# Ubiquinone biosynthesis O-methyltransferase, mitochondrial (COQ3), Felis catus

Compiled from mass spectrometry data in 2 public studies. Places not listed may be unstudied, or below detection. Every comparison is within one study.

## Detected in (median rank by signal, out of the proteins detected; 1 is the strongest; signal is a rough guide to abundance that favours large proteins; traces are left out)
• oocytes | #810 of 3200 (1 study)
• renal cortex | #1100 of 2600 (1 study)
• renal medulla | #1500 of 2400 (1 study)